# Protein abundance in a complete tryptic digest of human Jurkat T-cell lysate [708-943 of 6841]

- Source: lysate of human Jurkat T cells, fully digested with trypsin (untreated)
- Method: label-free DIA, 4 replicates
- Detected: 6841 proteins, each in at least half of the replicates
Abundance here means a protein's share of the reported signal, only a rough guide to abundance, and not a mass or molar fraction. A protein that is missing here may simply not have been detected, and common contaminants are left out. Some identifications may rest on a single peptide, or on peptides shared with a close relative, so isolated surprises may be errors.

708. ALDH9A1 (4-trimethylaminobutyraldehyde dehydrogenase)  0.023%
709. RRM2 (Ribonucleoside-diphosphate reductase subunit M2)  0.023%
710. ETFB (Electron transfer flavoprotein subunit beta)  0.023%
711. PSMD11 (26S proteasome non-ATPase regulatory subunit 11)  0.023%
712. NSFL1C (NSFL1 cofactor p47)  0.023%
713. UCHL5 (Ubiquitin carboxyl-terminal hydrolase isozyme L5)  0.023%
714. KIF5B (Kinesin-1 heavy chain)  0.023%
715. TLN2 (Talin-2)  0.022%
716. GFPT1 (Glutamine--fructose-6-phosphate aminotransferase [isomerizing] 1)  0.022%
717. CPSF6 (Cleavage and polyadenylation specificity factor subunit 6)  0.022%
718. PPID (Peptidyl-prolyl cis-trans isomerase D)  0.022%
719. EIF4B (Eukaryotic translation initiation factor 4B)  0.022%
720. ATXN10 (Ataxin-10)  0.022%
721. AP2A1 (AP-2 complex subunit alpha-1)  0.022%
722. H2AC11/H2AC7/H2AC18/… (Histone H2A type 1)  0.022%
723. CBX3 (Chromobox protein homolog 3)  0.022%
724. NAMPT (Nicotinamide phosphoribosyltransferase)  0.022%
725. VDAC2 (Non-selective voltage-gated ion channel VDAC2)  0.022%
726. SEPTIN2 (Septin-2)  0.022%
727. PFDN5 (Prefoldin subunit 5)  0.022%
728. STRAP (Serine-threonine kinase receptor-associated protein)  0.022%
729. ECH1 (Delta(3,5)-Delta(2,4)-dienoyl-CoA isomerase, mitochondrial)  0.022%
730. HAGH (Hydroxyacylglutathione hydrolase, mitochondrial)  0.022%
731. CSTB (Cystatin-B)  0.022%
732. PPAT (Amidophosphoribosyltransferase)  0.022%
733. HYOU1 (Hypoxia up-regulated protein 1)  0.022%
734. GPX4 (Phospholipid hydroperoxide glutathione peroxidase GPX4)  0.022%
735. TMA7 (Translation machinery-associated protein 7)  0.022%
736. PPME1 (Protein phosphatase methylesterase 1)  0.022%
737. RNPEP (Aminopeptidase B)  0.022%
738. CFAP20 (Cilia- and flagella-associated protein 20)  0.022%
739. UBQLN1 (Ubiquilin-1)  0.021%
740. DDX23 (Probable ATP-dependent RNA helicase DDX23)  0.021%
741. LSM2 (U6 snRNA-associated Sm-like protein LSm2)  0.021%
742. PSPC1 (Paraspeckle component 1)  0.021%
743. PRPF6 (Pre-mRNA-processing factor 6)  0.021%
744. ACTN4 (Alpha-actinin-4)  0.021%
745. PSME3 (Proteasome activator complex subunit 3)  0.021%
746. CSNK2B (Casein kinase II subunit beta)  0.021%
747. COL10A1 (Collagen alpha-1(X) chain)  0.021%
748. UBLCP1 (Ubiquitin-like domain-containing CTD phosphatase 1)  0.021%
749. RTN4 (Reticulon-4)  0.021%
750. BCAT1 (Branched-chain-amino-acid aminotransferase, cytosolic)  0.021%
751. BCR (Breakpoint cluster region protein)  0.021%
752. EIF3B (Eukaryotic translation initiation factor 3 subunit B)  0.021%
753. COPB2 (Coatomer subunit beta')  0.021%
754. RPA2 (Replication protein A 32 kDa subunit)  0.021%
755. SARNP (SAP domain-containing ribonucleoprotein)  0.021%
756. USP11 (Ubiquitin carboxyl-terminal hydrolase 11)  0.021%
757. PREP (Prolyl endopeptidase)  0.021%
758. XPO5 (Exportin-5)  0.021%
759. EIF2B1 (Translation initiation factor eIF2B subunit alpha)  0.021%
760. DHPS (Deoxyhypusine synthase)  0.021%
761. TUBG1 (Tubulin gamma-1 chain)  0.021%
762. MAP4 (Microtubule-associated protein 4)  0.021%
763. EIF4G2 (Eukaryotic translation initiation factor 4 gamma 2)  0.021%
764. CPNE1 (Copine-1)  0.021%
765. DCK (Deoxycytidine kinase)  0.021%
766. IPO4 (Importin-4)  0.021%
767. GET3 (ATPase GET3)  0.021%
768. USP5 (Ubiquitin carboxyl-terminal hydrolase 5)  0.02%
769. DTYMK (Thymidylate kinase)  0.02%
770. NAXE (NAD(P)H-hydrate epimerase)  0.02%
771. CAPRIN1 (Caprin-1)  0.02%
772. KCNAB2 (Voltage-gated potassium channel subunit beta-2)  0.02%
773. SRSF11 (Serine/arginine-rich splicing factor 11)  0.02%
774. MTHFD2 (Bifunctional methylenetetrahydrofolate dehydrogenase/cyclohydrolase, mitochondrial)  0.02%
775. ARPC3 (Actin-related protein 2/3 complex subunit 3)  0.02%
776. PIN1 (Peptidyl-prolyl cis-trans isomerase NIMA-interacting 1)  0.02%
777. ACO1 (Cytoplasmic aconitate hydratase)  0.02%
778. HNRNPA0 (Heterogeneous nuclear ribonucleoprotein A0)  0.02%
779. SSRP1 (FACT complex subunit SSRP1)  0.02%
780. DNAJA1 (DnaJ homolog subfamily A member 1)  0.02%
781. HEXB (Beta-hexosaminidase subunit beta)  0.02%
782. LCK (Tyrosine-protein kinase Lck)  0.02%
783. NUDCD1 (NudC domain-containing protein 1)  0.02%
784. SRP68 (Signal recognition particle subunit SRP68)  0.02%
785. VPS4B (Vacuolar protein sorting-associated protein 4B)  0.02%
786. MTREX (Exosome RNA helicase MTR4)  0.02%
787. DYNC1H1 (Cytoplasmic dynein 1 heavy chain 1)  0.02%
788. DNAJC9 (DnaJ homolog subfamily C member 9)  0.02%
789. GFPT2 (Glutamine--fructose-6-phosphate aminotransferase [isomerizing] 2)  0.02%
790. PHF5A (PHD finger-like domain-containing protein 5A)  0.02%
791. RNPS1 (RNA-binding protein with serine-rich domain 1)  0.02%
792. COPS4 (COP9 signalosome complex subunit 4)  0.02%
793. UBE2D3/UBE2D2 (Ubiquitin-conjugating enzyme E2 D3)  0.019%
794. BTF3 (Transcription factor BTF3)  0.019%
795. EIF3K (Eukaryotic translation initiation factor 3 subunit K)  0.019%
796. SNX1 (Sorting nexin-1)  0.019%
797. VPS25 (Vacuolar protein-sorting-associated protein 25)  0.019%
798. RAB6A (Ras-related protein Rab-6A)  0.019%
799. RAB27A (Ras-related protein Rab-27A)  0.019%
800. MED1 (Mediator of RNA polymerase II transcription subunit 1)  0.019%
801. DPP3 (Dipeptidyl peptidase 3)  0.019%
802. FAF1 (FAS-associated factor 1)  0.019%
803. SMS (Spermine synthase)  0.019%
804. OXCT1 (Succinyl-CoA:3-ketoacid coenzyme A transferase 1, mitochondrial)  0.019%
805. PPIL1 (Peptidyl-prolyl cis-trans isomerase-like 1)  0.019%
806. ELMO1 (Engulfment and cell motility protein 1)  0.019%
807. ACO2 (Aconitate hydratase, mitochondrial)  0.019%
808. HTATSF1 (17S U2 SnRNP complex component HTATSF1)  0.019%
809. THOP1 (Thimet oligopeptidase)  0.019%
810. HUWE1 (E3 ubiquitin-protein ligase HUWE1)  0.019%
811. SYPL1 (Synaptophysin-like protein 1)  0.019%
812. TCERG1 (Transcription elongation regulator 1)  0.019%
813. CLIC4 (Chloride intracellular channel protein 4)  0.019%
814. ELAVL1 (ELAV-like protein 1)  0.019%
815. DCTN2 (Dynactin subunit 2)  0.019%
816. SNRNP40 (U5 small nuclear ribonucleoprotein 40 kDa protein)  0.019%
817. GRHPR (Glyoxylate reductase/hydroxypyruvate reductase)  0.019%
818. EIF4G1 (Eukaryotic translation initiation factor 4 gamma 1)  0.019%
819. RPA3 (Replication protein A 14 kDa subunit)  0.019%
820. SUPT16H (FACT complex subunit SPT16)  0.019%
821. ATXN2L (Ataxin-2-like protein)  0.019%
822. PDLIM1 (PDZ and LIM domain protein 1)  0.019%
823. NEDD8 (Ubiquitin-like protein NEDD8)  0.019%
824. DBNL (Drebrin-like protein)  0.018%
825. PCBP3 (Poly(rC)-binding protein 3)  0.018%
826. PCNP (PEST proteolytic signal-containing nuclear protein)  0.018%
827. SRP54 (Signal recognition particle subunit SRP54)  0.018%
828. BPNT1 (3'(2'),5'-bisphosphate nucleotidase 1)  0.018%
829. RO60 (RNA-binding protein RO60)  0.018%
830. RPS29 (Small ribosomal subunit protein uS14)  0.018%
831. PDCD4 (Programmed cell death protein 4)  0.018%
832. SNRNP200 (U5 small nuclear ribonucleoprotein 200 kDa helicase)  0.018%
833. RBMX (RNA-binding motif protein, X chromosome)  0.018%
834. RFC5 (Replication factor C subunit 5)  0.018%
835. ACAT1 (Acetyl-CoA acetyltransferase, mitochondrial)  0.018%
836. SMC4 (Structural maintenance of chromosomes protein 4)  0.018%
837. CHMP4B (Charged multivesicular body protein 4b)  0.018%
838. LRPPRC (Leucine-rich PPR motif-containing protein, mitochondrial)  0.018%
839. ARHGEF2 (Rho guanine nucleotide exchange factor 2)  0.018%
840. PRPSAP2 (Phosphoribosyl pyrophosphate synthase-associated protein 2)  0.018%
841. SNRPC (U1 small nuclear ribonucleoprotein C)  0.018%
842. GGH (Gamma-glutamyl hydrolase)  0.018%
843. FERMT3 (Fermitin family homolog 3)  0.018%
844. STK39 (STE20/SPS1-related proline-alanine-rich protein kinase)  0.018%
845. DDAH2 (Putative hydrolase DDAH2)  0.018%
846. COPS2 (COP9 signalosome complex subunit 2)  0.018%
847. PTMA (Prothymosin alpha)  0.018%
848. PDXP (Chronophin)  0.018%
849. SF3A2 (Splicing factor 3A subunit 2)  0.018%
850. PAK1 (Serine/threonine-protein kinase PAK 1)  0.018%
851. EIF1AX (Eukaryotic translation initiation factor 1A, X-chromosomal)  0.018%
852. NUDCD2 (NudC domain-containing protein 2)  0.018%
853. ATP6V1A (V-type proton ATPase catalytic subunit A)  0.018%
854. GSS (Glutathione synthetase)  0.017%
855. TFRC (Transferrin receptor protein 1)  0.017%
856. USP7 (Ubiquitin carboxyl-terminal hydrolase 7)  0.017%
857. UPF1 (Regulator of nonsense transcripts 1)  0.017%
858. HCFC2 (Host cell factor 2)  0.017%
859. SF3B6 (Splicing factor 3B subunit 6)  0.017%
860. AK2 (Adenylate kinase 2, mitochondrial)  0.017%
861. GNL1 (Guanine nucleotide-binding protein-like 1)  0.017%
862. ERP29 (Endoplasmic reticulum resident protein 29)  0.017%
863. GRK2 (Beta-adrenergic receptor kinase 1)  0.017%
864. CRYZ (Quinone oxidoreductase)  0.017%
865. CCAR1 (Cell division cycle and apoptosis regulator protein 1)  0.017%
866. PSMD6 (26S proteasome non-ATPase regulatory subunit 6)  0.017%
867. LYPLA1 (Acyl-protein thioesterase 1)  0.017%
868. NTPCR (Cancer-related nucleoside-triphosphatase)  0.017%
869. PDCD10 (Programmed cell death protein 10)  0.017%
870. TPP2 (Tripeptidyl-peptidase 2)  0.017%
871. NEUROG2 (Neurogenin-2)  0.017%
872. CKAP5 (Cytoskeleton-associated protein 5)  0.017%
873. ATP6V1B2 (V-type proton ATPase subunit B, brain isoform)  0.017%
874. CDK2 (Cyclin-dependent kinase 2)  0.017%
875. THOC2 (THO complex subunit 2)  0.017%
876. CHMP5 (Charged multivesicular body protein 5)  0.017%
877. CDC5L (Cell division cycle 5-like protein)  0.017%
878. RBM14 (RNA-binding protein 14)  0.017%
879. PFN2 (Profilin-2)  0.017%
880. ACTL6A (Actin-like protein 6A)  0.017%
881. COPZ1 (Coatomer subunit zeta-1)  0.017%
882. SEC24C (Protein transport protein Sec24C)  0.017%
883. CBFB (Core-binding factor subunit beta)  0.017%
884. EIF4A2 (Eukaryotic initiation factor 4A-II)  0.017%
885. RBM12 (RNA-binding protein 12)  0.017%
886. ATP5MF (ATP synthase F(0) complex subunit f, mitochondrial)  0.017%
887. POTEI (POTE ankyrin domain family member I)  0.017%
888. IDH1 (Isocitrate dehydrogenase [NADP] cytoplasmic)  0.017%
889. SRCAP (Helicase SRCAP)  0.017%
890. GFUS (GDP-L-fucose synthase)  0.017%
891. PLIN3 (Perilipin-3)  0.016%
892. LARP1 (La-related protein 1)  0.016%
893. LZIC (Protein LZIC)  0.016%
894. DCPS (m7GpppX diphosphatase)  0.016%
895. PTPN11 (Tyrosine-protein phosphatase non-receptor type 11)  0.016%
896. CHORDC1 (Cysteine and histidine-rich domain-containing protein 1)  0.016%
897. ATP6V1E1 (V-type proton ATPase subunit E 1)  0.016%
898. DYNLL1 (Dynein light chain 1, cytoplasmic)  0.016%
899. DBI (Acyl-CoA-binding protein)  0.016%
900. RPL36AL (Ribosomal protein eL42-like)  0.016%
901. GLUD1 (Glutamate dehydrogenase 1, mitochondrial)  0.016%
902. TXNDC5 (Thioredoxin domain-containing protein 5)  0.016%
903. XPOT (Exportin-T)  0.016%
904. MRPS22 (Small ribosomal subunit protein mS22)  0.016%
905. USO1 (General vesicular transport factor p115)  0.016%
906. TCOF1 (Treacle protein)  0.016%
907. SMU1 (WD40 repeat-containing protein SMU1)  0.016%
908. COPS5 (COP9 signalosome complex subunit 5)  0.016%
909. CSK (Tyrosine-protein kinase CSK)  0.016%
910. PFDN4 (Prefoldin subunit 4)  0.016%
911. TFG (Protein TFG)  0.016%
912. UBA6 (Ubiquitin-like modifier-activating enzyme 6)  0.016%
913. COPB1 (Coatomer subunit beta)  0.016%
914. CD47 (Leukocyte surface antigen CD47)  0.016%
915. ACIN1 (Apoptotic chromatin condensation inducer in the nucleus)  0.016%
916. ADRM1 (Proteasomal ubiquitin receptor ADRM1)  0.016%
917. RPS27 (Small ribosomal subunit protein eS27)  0.016%
918. JPT2 (Jupiter microtubule associated homolog 2)  0.016%
919. RPIA (Ribose-5-phosphate isomerase)  0.016%
920. ADSS2 (Adenylosuccinate synthetase isozyme 2)  0.016%
921. RAB14 (Ras-related protein Rab-14)  0.016%
922. GRIPAP1 (GRIP1-associated protein 1)  0.016%
923. GNAS (Guanine nucleotide-binding protein G(s) subunit alpha isoforms short)  0.016%
924. ELAC2 (Zinc phosphodiesterase ELAC protein 2)  0.016%
925. UBR7 (Putative E3 ubiquitin-protein ligase UBR7)  0.016%
926. FTO (Alpha-ketoglutarate-dependent dioxygenase FTO)  0.016%
927. HNRNPC (Heterogeneous nuclear ribonucleoproteins C1/C2)  0.016%
928. SLC1A5 (Neutral amino acid transporter B(0))  0.016%
929. JPT1 (Jupiter microtubule associated homolog 1)  0.016%
930. XPO7 (Exportin-7)  0.016%
931. UBR4 (E3 ubiquitin-protein ligase UBR4)  0.016%
932. NUDT1 (Oxidized purine nucleoside triphosphate hydrolase)  0.016%
933. PPIF (Peptidyl-prolyl cis-trans isomerase F, mitochondrial)  0.016%
934. NAA50 (N-alpha-acetyltransferase 50)  0.015%
935. PKN1 (Serine/threonine-protein kinase N1)  0.015%
936. ASF1A (Histone chaperone ASF1A)  0.015%
937. MYO15B (Unconventional myosin-XVB)  0.015%
938. RSU1 (Ras suppressor protein 1)  0.015%
939. PPIB (Peptidyl-prolyl cis-trans isomerase B)  0.015%
940. FBL (rRNA 2'-O-methyltransferase fibrillarin)  0.015%
941. PSMG1 (Proteasome assembly chaperone 1)  0.015%
942. CDV3 (Protein CDV3 homolog)  0.015%
943. ELOC (Elongin-C)  0.015%